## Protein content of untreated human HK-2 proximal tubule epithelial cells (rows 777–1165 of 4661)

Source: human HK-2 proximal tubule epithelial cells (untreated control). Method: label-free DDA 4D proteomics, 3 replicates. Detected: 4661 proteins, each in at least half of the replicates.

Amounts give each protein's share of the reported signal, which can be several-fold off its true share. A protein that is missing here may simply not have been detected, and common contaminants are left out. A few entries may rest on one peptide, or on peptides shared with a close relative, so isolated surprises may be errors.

Cytochrome c1, heme protein, mitochondrial (CYC1): 130 ppm; Eukaryotic translation initiation factor 3 subunit K (EIF3K): 130 ppm; Delta(14)-sterol reductase LBR (LBR): 130 ppm; Methionine--tRNA ligase, cytoplasmic (MARS1): 130 ppm; Carbonyl reductase [NADPH] 1 (CBR1): 130 ppm; Elongin-B (ELOB): 130 ppm; Profilin-2 (PFN2): 130 ppm; Signal peptidase complex subunit 1 (SPCS1): 130 ppm; ADP-ribosylation factor-like protein 8B (ARL8B): 130 ppm; DnaJ homolog subfamily C member 5 (DNAJC5): 130 ppm; Isochorismatase domain-containing protein 2 (ISOC2): 130 ppm; NADH dehydrogenase [ubiquinone] 1 alpha subcomplex subunit 8 (NDUFA8): 130 ppm; Rho-related GTP-binding protein RhoC (RHOC): 130 ppm; Protein BUD31 homolog (BUD31): 130 ppm; Serum amyloid A-1 protein (SAA1): 130 ppm; Calcium-regulated heat-stable protein 1 (CARHSP1): 130 ppm; Phosphoglycerate kinase 2 (PGK2): 130 ppm; Aspartate aminotransferase, cytoplasmic (GOT1): 130 ppm; Proteasome subunit alpha type-1 (PSMA1): 130 ppm; Caveolae-associated protein 2 (CAVIN2): 130 ppm; RNA transcription, translation and transport factor protein (RTRAF): 130 ppm; RNA-binding protein 39 (RBM39): 130 ppm.
Lactoylglutathione lyase (GLO1): 130 ppm; Aldehyde dehydrogenase X, mitochondrial (ALDH1B1): 130 ppm; Vesicle-fusing ATPase (NSF): 130 ppm; ATP-dependent RNA helicase DDX3X (DDX3X): 130 ppm; Nuclear migration protein nudC (NUDC): 130 ppm; Bifunctional purine biosynthesis protein ATIC (ATIC): 130 ppm; 26S proteasome regulatory subunit 4 (PSMC1): 130 ppm; Ras-related C3 botulinum toxin substrate 1 (RAC1): 130 ppm; Adenosine 5'-monophosphoramidase HINT1 (HINT1): 130 ppm; CAAX prenyl protease 1 homolog (ZMPSTE24): 130 ppm; Far upstream element-binding protein 3 (FUBP3): 130 ppm; Cytosolic acyl coenzyme A thioester hydrolase (ACOT7): 130 ppm; DNA replication licensing factor MCM4 (MCM4): 130 ppm; Protein arginine N-methyltransferase 1 (PRMT1): 130 ppm; Protein MIX23 (MIX23): 130 ppm; Inorganic pyrophosphatase 2, mitochondrial (PPA2): 130 ppm; Cleavage and polyadenylation specificity factor subunit 6 (CPSF6): 130 ppm; mRNA export factor RAE1 (RAE1): 120 ppm; Ribosomal protein uL30-like (RPL7L1): 120 ppm; Ribose-phosphate pyrophosphokinase 2 (PRPS2): 120 ppm; Hydroxysteroid dehydrogenase-like protein 2 (HSDL2): 120 ppm; Adenylosuccinate synthetase isozyme 2 (ADSS2): 120 ppm.
Bifunctional 3'-phosphoadenosine 5'-phosphosulfate synthase 2 (PAPSS2): 120 ppm; Nestin (NES): 120 ppm; Calpain small subunit 1 (CAPNS1): 120 ppm; Lupus La protein (SSB): 120 ppm; Actin-related protein 2/3 complex subunit 5 (ARPC5): 120 ppm; Lysine--tRNA ligase (KARS1): 120 ppm; E3 ubiquitin-protein ligase BRE1B (RNF40): 120 ppm; Parathymosin (PTMS): 120 ppm, detected in 2 of 3; Rab GDP dissociation inhibitor beta (GDI2): 120 ppm; Very-long-chain 3-oxoacyl-CoA reductase (HSD17B12): 120 ppm; ADP-ribosylation factor-like protein 8A (ARL8A): 120 ppm; SRSF protein kinase 1 (SRPK1): 120 ppm; Protein dpy-30 homolog (DPY30): 120 ppm; Transformer-2 protein homolog alpha (TRA2A): 120 ppm; Myosin-10 (MYH10): 120 ppm; Sterol-4-alpha-carboxylate 3-dehydrogenase, decarboxylating (NSDHL): 120 ppm; Pre-B-cell leukemia transcription factor-interacting protein 1 (PBXIP1): 120 ppm; Very-long-chain enoyl-CoA reductase (TECR): 120 ppm; Isoleucine--tRNA ligase, cytoplasmic (IARS1): 120 ppm; Ras GTPase-activating protein-binding protein 2 (G3BP2): 120 ppm; Annexin A3 (ANXA3): 120 ppm; Acyl-coenzyme A thioesterase 9, mitochondrial (ACOT9): 120 ppm.
Purine nucleoside phosphorylase (PNP): 120 ppm; Microtubule-associated protein RP/EB family member 1 (MAPRE1): 120 ppm; Casein kinase II subunit beta (CSNK2B): 120 ppm; FACT complex subunit SSRP1 (SSRP1): 120 ppm; Serine/threonine-protein phosphatase 2A 65 kDa regulatory subunit A alpha isoform (PPP2R1A): 120 ppm; Proteasome subunit beta type-4 (PSMB4): 120 ppm; Pre-mRNA-processing-splicing factor 8 (PRPF8): 120 ppm; Hexokinase HKDC1 (HKDC1): 120 ppm; Large ribosomal subunit protein uL15m (MRPL15): 120 ppm; Mitochondrial import receptor subunit TOM70 (TOMM70): 120 ppm; Ras-related protein Rab-9A (RAB9A): 120 ppm; Vacuolar protein sorting-associated protein 29 (VPS29): 120 ppm; Thioredoxin-related transmembrane protein 1 (TMX1): 120 ppm; Pyruvate dehydrogenase E1 component subunit alpha, somatic form, mitochondrial (PDHA1): 120 ppm; Prolyl 3-hydroxylase 2 (P3H2): 120 ppm; Fatty acid synthase (FASN): 120 ppm; Exportin-2 (CSE1L): 120 ppm; ADP-sugar pyrophosphatase (NUDT5): 120 ppm; Protein DEK (DEK): 120 ppm; NADH dehydrogenase [ubiquinone] 1 beta subcomplex subunit 9 (NDUFB9): 120 ppm; Allograft inflammatory factor 1-like (AIF1L): 120 ppm; 2-oxoglutarate dehydrogenase complex component E1 (OGDH): 110 ppm.
GMP synthase [glutamine-hydrolyzing] (GMPS): 110 ppm; Cytochrome c oxidase subunit 4 isoform 1, mitochondrial (COX4I1): 110 ppm; NADH dehydrogenase [ubiquinone] 1 beta subcomplex subunit 5, mitochondrial (NDUFB5): 110 ppm; Guanine nucleotide-binding protein G(i) subunit alpha-3 (GNAI3): 110 ppm; Casein kinase II subunit alpha (CSNK2A1): 110 ppm; Actin filament-associated protein 1-like 2 (AFAP1L2): 110 ppm; Signal recognition particle 19 kDa protein (SRP19): 110 ppm, detected in 2 of 3; Desmin (DES): 110 ppm; Protein MAL2 (MAL2): 110 ppm; Peptidyl-prolyl cis-trans isomerase NIMA-interacting 1 (PIN1): 110 ppm; RuvB-like 2 (RUVBL2): 110 ppm; Tubulin beta-6 chain (TUBB6): 110 ppm; Elongation factor G, mitochondrial (GFM1): 110 ppm; Actin-related protein 2/3 complex subunit 4 (ARPC4): 110 ppm; Prefoldin subunit 4 (PFDN4): 110 ppm; Protein cornichon homolog 4 (CNIH4): 110 ppm; Mitochondrial import inner membrane translocase subunit TIM14 (DNAJC19): 110 ppm; Pre-mRNA-splicing factor SPF27 (BCAS2): 110 ppm; DNA replication licensing factor MCM3 (MCM3): 110 ppm; Polypyrimidine tract-binding protein 3 (PTBP3): 110 ppm; DNA replication licensing factor MCM7 (MCM7): 110 ppm; CD109 antigen (CD109): 110 ppm.
Proteasome subunit beta type-5 (PSMB5): 110 ppm; Eukaryotic translation initiation factor 3 subunit H (EIF3H): 110 ppm; NADH-ubiquinone oxidoreductase 75 kDa subunit, mitochondrial (NDUFS1): 110 ppm; Mitochondrial import receptor subunit TOM20 homolog (TOMM20): 110 ppm; Glutamine--fructose-6-phosphate aminotransferase [isomerizing] 1 (GFPT1): 110 ppm; Protein arginine N-methyltransferase 5 (PRMT5): 110 ppm; Serine-threonine kinase receptor-associated protein (STRAP): 110 ppm; eIF5-mimic protein 2 (BZW1): 110 ppm; HLA class I histocompatibility antigen, B alpha chain (HLA-B): 110 ppm; Protein transport protein Sec61 subunit alpha isoform 1 (SEC61A1): 110 ppm; H/ACA ribonucleoprotein complex subunit DKC1 (DKC1): 110 ppm; Large ribosomal subunit protein mL49 (MRPL49): 110 ppm; Ubiquitin-like protein NEDD8 (NEDD8): 110 ppm; Probable glutathione peroxidase 8 (GPX8): 110 ppm; Catenin alpha-1 (CTNNA1): 110 ppm; Unconventional myosin-Ib (MYO1B): 110 ppm; Dynein light chain roadblock-type 2 (DYNLRB2): 110 ppm; Transmembrane emp24 domain-containing protein 2 (TMED2): 110 ppm; Golgi phosphoprotein 3 (GOLPH3): 110 ppm; Leucine-rich repeat flightless-interacting protein 1 (LRRFIP1): 110 ppm; Sterol O-acyltransferase 1 (SOAT1): 110 ppm; Epidermal growth factor receptor kinase substrate 8-like protein 2 (EPS8L2): 110 ppm.
Proteasome subunit alpha type-2 (PSMA2): 110 ppm; U6 snRNA-associated Sm-like protein LSm4 (LSM4): 110 ppm; Acylglycerol kinase, mitochondrial (AGK): 110 ppm; Mitochondrial 2-oxoglutarate/malate carrier protein (SLC25A11): 110 ppm; Mitochondrial import receptor subunit TOM40 homolog (TOMM40): 110 ppm; Poly(rC)-binding protein 3 (PCBP3): 110 ppm; Glutathione hydrolase 1 proenzyme (GGT1): 110 ppm; Protein RCC2 (RCC2): 110 ppm; Mitotic checkpoint protein BUB3 (BUB3): 110 ppm; DNA replication licensing factor MCM2 (MCM2): 110 ppm; PDZ and LIM domain protein 1 (PDLIM1): 110 ppm; Calpain-2 catalytic subunit (CAPN2): 110 ppm; 6-phosphogluconate dehydrogenase, decarboxylating (PGD): 110 ppm; NADPH--cytochrome P450 reductase (POR): 110 ppm; Peptidyl-prolyl cis-trans isomerase FKBP3 (FKBP3): 110 ppm; Sphingosine-1-phosphate lyase 1 (SGPL1): 110 ppm; Mitochondrial proton/calcium exchanger protein (LETM1): 110 ppm; Gamma-glutamylcyclotransferase (GGCT): 110 ppm; CDGSH iron-sulfur domain-containing protein 2 (CISD2): 110 ppm; Dihydrolipoyllysine-residue acetyltransferase component of pyruvate dehydrogenase complex, mitochondrial (DLAT): 110 ppm; DBIRD complex subunit ZNF326 (ZNF326): 110 ppm; Mitochondrial carrier homolog 2 (MTCH2): 110 ppm.
Peroxisomal multifunctional enzyme type 2 (HSD17B4): 100 ppm; Coatomer subunit epsilon (COPE): 100 ppm; Proteasome activator complex subunit 3 (PSME3): 100 ppm; Signal recognition particle receptor subunit beta (SRPRB): 100 ppm; Progranulin (GRN): 100 ppm; FACT complex subunit SPT16 (SUPT16H): 100 ppm; Structural maintenance of chromosomes protein 3 (SMC3): 100 ppm; Proteasome activator complex subunit 1 (PSME1): 100 ppm; COX assembly mitochondrial protein homolog (CMC1): 100 ppm, detected in 2 of 3; Nuclear autoantigenic sperm protein (NASP): 100 ppm; CTP synthase 1 (CTPS1): 100 ppm; Histone acetyltransferase type B catalytic subunit (HAT1): 100 ppm; BET1 homolog (BET1): 100 ppm; Eukaryotic peptide chain release factor subunit 1 (ETF1): 100 ppm; Tyrosine--tRNA ligase, mitochondrial (YARS2): 100 ppm; Probable rRNA-processing protein EBP2 (EBNA1BP2): 100 ppm; Vasodilator-stimulated phosphoprotein (VASP): 100 ppm; Ras-related protein R-Ras2 (RRAS2): 100 ppm; Small ubiquitin-related modifier 1 (SUMO1): 100 ppm; MARCKS-related protein (MARCKSL1): 100 ppm; Spermatid perinuclear RNA-binding protein (STRBP): 100 ppm; cyclin dependent kinase inhibitor 2A (CDKN2A): 100 ppm.
Importin subunit alpha-4 (KPNA3): 100 ppm; S-phase kinase-associated protein 1 (SKP1): 100 ppm; Vesicle-associated membrane protein 2 (VAMP2): 100 ppm; Succinate--CoA ligase [GDP-forming] subunit beta, mitochondrial (SUCLG2): 100 ppm; Voltage-gated monoatomic cation channel TMEM109 (TMEM109): 100 ppm; Electrogenic aspartate/glutamate antiporter SLC25A13, mitochondrial (SLC25A13): 100 ppm; Neurofilament heavy polypeptide (NEFH): 100 ppm; Oxygen-dependent coproporphyrinogen-III oxidase, mitochondrial (CPOX): 100 ppm; Abnormal spindle-like microcephaly-associated protein (ASPM): 100 ppm; General transcription factor II-I (GTF2I): 100 ppm; NADH dehydrogenase [ubiquinone] flavoprotein 2, mitochondrial (NDUFV2): 100 ppm; DNA-dependent protein kinase catalytic subunit (PRKDC): 100 ppm; Adenosine 5'-monophosphoramidase HINT2 (HINT2): 100 ppm; Ras-related protein Rab-2B (RAB2B): 100 ppm; Cleavage stimulation factor subunit 1 (CSTF1): 100 ppm; PDZ domain-containing protein GIPC1 (GIPC1): 99 ppm; RNA-binding motif protein, X-linked-like-2 (RBMXL2): 99 ppm; Pinin (PNN): 99 ppm; Methylmalonyl-CoA mutase, mitochondrial (MMUT): 99 ppm; Glucose-6-phosphate 1-dehydrogenase (G6PD): 99 ppm; Alpha-actinin-2 (ACTN2): 99 ppm; Splicing factor 3B subunit 6 (SF3B6): 99 ppm.
Tubulin beta-8 chain (TUBB8): 99 ppm; DNA replication licensing factor MCM6 (MCM6): 99 ppm; Exportin-1 (XPO1): 99 ppm; RNA-binding protein 8A (RBM8A): 99 ppm; Protein RER1 (RER1): 98 ppm; 26S proteasome regulatory subunit 7 (PSMC2): 98 ppm; Sterol carrier protein 2 (SCP2): 98 ppm; Talin-1 (TLN1): 98 ppm; Aminoacyl tRNA synthase complex-interacting multifunctional protein 2 (AIMP2): 98 ppm; Translation initiation factor eIF2B subunit epsilon (EIF2B5): 98 ppm; Band 4.1-like protein 3 (EPB41L3): 98 ppm; Laminin subunit beta-1 (LAMB1): 98 ppm; Bcl-2-associated transcription factor 1 (BCLAF1): 97 ppm; Core histone macro-H2A.2 (MACROH2A2): 97 ppm; Eukaryotic translation initiation factor 3 subunit M (EIF3M): 97 ppm; Polyribonucleotide nucleotidyltransferase 1, mitochondrial (PNPT1): 97 ppm; ATPase family AAA domain-containing protein 3A (ATAD3A): 97 ppm; Peptidyl-prolyl cis-trans isomerase FKBP4 (FKBP4): 97 ppm; Transcription factor BTF3 homolog 4 (BTF3L4): 96 ppm; 26S proteasome non-ATPase regulatory subunit 4 (PSMD4): 96 ppm; Serine/threonine-protein kinase PAK 2 (PAK2): 96 ppm; Metallothionein-1X (MT1X): 96 ppm.
Adenylate kinase 4, mitochondrial (AK4): 96 ppm; Synaptophysin-like protein 1 (SYPL1): 96 ppm; Activator of 90 kDa heat shock protein ATPase homolog 1 (AHSA1): 96 ppm; Small integral membrane protein 20 (SMIM20): 96 ppm; 26S proteasome non-ATPase regulatory subunit 1 (PSMD1): 96 ppm; Nuclear pore glycoprotein p62 (NUP62): 96 ppm; Tryptophan--tRNA ligase, cytoplasmic (WARS1): 96 ppm; Sorting and assembly machinery component 50 homolog (SAMM50): 96 ppm; DnaJ homolog subfamily C member 9 (DNAJC9): 96 ppm; Nuclear pore complex protein Nup155 (NUP155): 96 ppm; Synapse-associated protein 1 (SYAP1): 95 ppm; 26S proteasome non-ATPase regulatory subunit 6 (PSMD6): 95 ppm; Polypyrimidine tract-binding protein 2 (PTBP2): 95 ppm; Mitochondrial-processing peptidase subunit beta (PMPCB): 95 ppm; Sodium/potassium-transporting ATPase subunit beta-3 (ATP1B3): 95 ppm; Stress-induced-phosphoprotein 1 (STIP1): 95 ppm; 2-iminobutanoate/2-iminopropanoate deaminase (RIDA): 95 ppm; Prolyl 3-hydroxylase 1 (P3H1): 95 ppm; Sec1 family domain-containing protein 1 (SCFD1): 95 ppm; Histone deacetylase complex subunit SAP18 (SAP18): 94 ppm; Eukaryotic translation initiation factor 3 subunit B (EIF3B): 94 ppm; Hexokinase-1 (HK1): 94 ppm.
Cytochrome c oxidase subunit 6C (COX6C): 94 ppm; Glutathione S-transferase kappa 1 (GSTK1): 94 ppm; Torsin-1A-interacting protein 1 (TOR1AIP1): 94 ppm; RNA-binding protein 25 (RBM25): 93 ppm; Importin-5 (IPO5): 93 ppm; RNA-binding protein 14 (RBM14): 93 ppm; Caprin-1 (CAPRIN1): 93 ppm; Small ribosomal subunit protein uS12 (RPS23): 93 ppm; Basic helix-loop-helix ARNT-like protein 2 (BMAL2): 93 ppm; Splicing regulatory glutamine/lysine-rich protein 1 (SREK1): 93 ppm; Cold-inducible RNA-binding protein (CIRBP): 93 ppm; Nucleolar protein 58 (NOP58): 93 ppm; F-box-like/WD repeat-containing protein TBL1XR1 (TBL1XR1): 93 ppm; Transcription factor A, mitochondrial (TFAM): 92 ppm; NADH dehydrogenase [ubiquinone] 1 beta subcomplex subunit 10 (NDUFB10): 92 ppm; Cysteine and glycine-rich protein 1 (CSRP1): 92 ppm; Inactive glutathione hydrolase 2 (GGT2P): 92 ppm; Asparagine--tRNA ligase, cytoplasmic (NARS1): 92 ppm; Heat shock 70 kDa protein 4 (HSPA4): 92 ppm; Filamin-B (FLNB): 91 ppm; Ragulator complex protein LAMTOR3 (LAMTOR3): 91 ppm; Peptidyl-tRNA hydrolase 2, mitochondrial (PTRH2): 91 ppm.
Twinfilin-2 (TWF2): 90 ppm; Serine beta-lactamase-like protein LACTB, mitochondrial (LACTB): 90 ppm; Glutaredoxin-3 (GLRX3): 90 ppm; Epidermal growth factor receptor (EGFR): 90 ppm; Short coiled-coil protein (SCOC): 89 ppm; Large ribosomal subunit protein uL24m (MRPL24): 89 ppm; Cell division cycle 5-like protein (CDC5L): 89 ppm; G-rich sequence factor 1 (GRSF1): 89 ppm; Tricarboxylate transport protein, mitochondrial (SLC25A1): 89 ppm; Glycogen phosphorylase, brain form (PYGB): 88 ppm; Protein CDV3 homolog (CDV3): 88 ppm; Actin-related protein 2/3 complex subunit 3 (ARPC3): 88 ppm; Four and a half LIM domains protein 2 (FHL2): 88 ppm; Apoptosis inhibitor 5 (API5): 88 ppm; mRNA turnover protein 4 homolog (MRTO4): 88 ppm; Palmitoyl-protein thioesterase 1 (PPT1): 88 ppm; Ribosomal protein eS27-like (RPS27L): 88 ppm; Cullin-associated NEDD8-dissociated protein 1 (CAND1): 88 ppm; Transmembrane 9 superfamily member 4 (TM9SF4): 88 ppm; AP-2 complex subunit beta (AP2B1): 88 ppm; Serine/threonine-protein phosphatase PGAM5, mitochondrial (PGAM5): 87 ppm; Guanine nucleotide-binding protein subunit beta-4 (GNB4): 87 ppm.
Ubiquilin-1 (UBQLN1): 87 ppm; V-type proton ATPase subunit G 1 (ATP6V1G1): 87 ppm; Large ribosomal subunit protein bL12m (MRPL12): 87 ppm; Syntenin-1 (SDCBP): 87 ppm; Tax1-binding protein 3 (TAX1BP3): 87 ppm; Nuclear pore complex protein Nup50 (NUP50): 87 ppm; Lysosomal protective protein (CTSA): 87 ppm; Cleavage stimulation factor subunit 2 (CSTF2): 87 ppm; Large ribosomal subunit protein mL45 (MRPL45): 87 ppm; Prefoldin subunit 5 (PFDN5): 87 ppm; Endoplasmic reticulum aminopeptidase 2 (ERAP2): 87 ppm; Transmembrane 9 superfamily member 3 (TM9SF3): 86 ppm; Cytoplasmic FMR1-interacting protein 1 (CYFIP1): 86 ppm; UDP-glucuronic acid decarboxylase 1 (UXS1): 86 ppm; Cleavage and polyadenylation specificity factor subunit 5 (NUDT21): 86 ppm; Proteasome subunit beta type-7 (PSMB7): 86 ppm; Flotillin-2 (FLOT2): 86 ppm; C-1-tetrahydrofolate synthase, cytoplasmic (MTHFD1): 86 ppm; Glutamine amidotransferase-like class 1 domain-containing protein 3, mitochondrial (GATD3): 86 ppm; Flotillin-1 (FLOT1): 86 ppm; Squalene monooxygenase (SQLE): 85 ppm; Ribosome biogenesis regulatory protein homolog (RRS1): 85 ppm.
Glutamate dehydrogenase 2, mitochondrial (GLUD2): 85 ppm; Ubiquitin carboxyl-terminal hydrolase 14 (USP14): 85 ppm; Serine/arginine-rich splicing factor 6 (SRSF6): 85 ppm; Signal transducing adapter molecule 1 (STAM): 85 ppm; Enoyl-CoA delta isomerase 2 (ECI2): 85 ppm; 26S proteasome non-ATPase regulatory subunit 7 (PSMD7): 85 ppm; Translation initiation factor IF-2, mitochondrial (MTIF2): 85 ppm; ATP-dependent RNA helicase DDX3Y (DDX3Y): 84 ppm; ATP synthase peripheral stalk subunit b, mitochondrial (ATP5PB): 84 ppm; Annexin A7 (ANXA7): 84 ppm; Eukaryotic translation initiation factor 3 subunit A (EIF3A): 84 ppm; Creatine kinase B-type (CKB): 84 ppm; Spectrin beta chain, non-erythrocytic 4 (SPTBN4): 84 ppm; Glutamine--tRNA ligase (QARS1): 84 ppm; UDP-glucose 6-dehydrogenase (UGDH): 84 ppm; Dynamin-like GTPase OPA1, mitochondrial (OPA1): 83 ppm; SNW domain-containing protein 1 (SNW1): 83 ppm; EF-hand domain-containing protein D1 (EFHD1): 83 ppm; V-type proton ATPase subunit G 2 (ATP6V1G2): 83 ppm; Secernin-1 (SCRN1): 83 ppm; NADH dehydrogenase [ubiquinone] iron-sulfur protein 3, mitochondrial (NDUFS3): 83 ppm; Nucleoporin Nup43 (NUP43): 82 ppm.
Neudesin (NENF): 82 ppm; Cytosolic non-specific dipeptidase (CNDP2): 82 ppm; Retinoic acid-induced protein 3 (GPRC5A): 82 ppm; Hairy/enhancer-of-split related with YRPW motif-like protein (HEYL): 82 ppm, detected in 2 of 3; Protein phosphatase 1 regulatory subunit 12A (PPP1R12A): 82 ppm; Caldesmon (CALD1): 82 ppm; Annexin A6 (ANXA6): 82 ppm; Myelin protein zero-like protein 1 (MPZL1): 82 ppm; Emerin (EMD): 81 ppm; DNA replication licensing factor MCM5 (MCM5): 81 ppm; Methylated-DNA--protein-cysteine methyltransferase (MGMT): 81 ppm; Ribosomal RNA small subunit methyltransferase NEP1 (EMG1): 81 ppm; Small ribosomal subunit protein mS22 (MRPS22): 80 ppm; OCIA domain-containing protein 1 (OCIAD1): 80 ppm; Serine/arginine-rich splicing factor 10 (SRSF10): 80 ppm; Syndecan-1 (SDC1): 80 ppm; Calcineurin B homologous protein 1 (CHP1): 80 ppm; AP-2 complex subunit mu (AP2M1): 80 ppm; Small COPII coat GTPase SAR1A (SAR1A): 80 ppm; Signal recognition particle 9 kDa protein (SRP9): 80 ppm; GTPase KRas (KRAS): 80 ppm; Tyrosine-protein phosphatase non-receptor type 1 (PTPN1): 79 ppm.
PC4 and SFRS1-interacting protein (PSIP1): 79 ppm; Thyroid hormone receptor-associated protein 3 (THRAP3): 79 ppm; Neutral amino acid transporter B(0) (SLC1A5): 79 ppm; UDP-glucose:glycoprotein glucosyltransferase 1 (UGGT1): 79 ppm; Paraspeckle component 1 (PSPC1): 79 ppm; Bifunctional 3'-phosphoadenosine 5'-phosphosulfate synthase 1 (PAPSS1): 78 ppm; Nucleolar protein 56 (NOP56): 78 ppm; MKI67 FHA domain-interacting nucleolar phosphoprotein (NIFK): 78 ppm; Transgelin-3 (TAGLN3): 78 ppm; Dynactin subunit 2 (DCTN2): 77 ppm; Trifunctional purine biosynthetic protein adenosine-3 (GART): 77 ppm; Eukaryotic translation initiation factor 2 subunit 2 (EIF2S2): 77 ppm; Interferon-induced, double-stranded RNA-activated protein kinase (EIF2AK2): 77 ppm; Nucleoporin p54 (NUP54): 77 ppm; Cell growth-regulating nucleolar protein (LYAR): 77 ppm; Surfeit locus protein 4 (SURF4): 77 ppm; A-kinase anchor protein 12 (AKAP12): 77 ppm; Dolichyl-diphosphooligosaccharide--protein glycosyltransferase subunit KCP2 (KRTCAP2): 77 ppm; Large ribosomal subunit protein mL42 (MRPL42): 77 ppm; Ribosome biogenesis protein WDR12 (WDR12): 77 ppm; Proteasome subunit beta type-2 (PSMB2): 77 ppm; Glutathione reductase, mitochondrial (GSR): 77 ppm.
Alkyldihydroxyacetonephosphate synthase, peroxisomal (AGPS): 76 ppm; Nucleolar transcription factor 1 (UBTF): 76 ppm; U2 small nuclear ribonucleoprotein B'' (SNRPB2): 76 ppm; Large ribosomal subunit protein mL40 (MRPL40): 76 ppm; Erlin-2 (ERLIN2): 76 ppm; Protein FAM3C (FAM3C): 76 ppm; ER membrane protein complex subunit 6 (EMC6): 76 ppm; Transcription elongation factor A protein 1 (TCEA1): 75 ppm; N(G),N(G)-dimethylarginine dimethylaminohydrolase 1 (DDAH1): 75 ppm; Peptidyl-prolyl cis-trans isomerase FKBP8 (FKBP8): 75 ppm; Leucine zipper transcription factor-like protein 1 (LZTFL1): 75 ppm, detected in 2 of 3; Glycine cleavage system H protein, mitochondrial (GCSH): 75 ppm; Monocarboxylate transporter 1 (SLC16A1): 75 ppm; UV excision repair protein RAD23 homolog B (RAD23B): 75 ppm; Small ribosomal subunit protein bS6m (MRPS6): 75 ppm.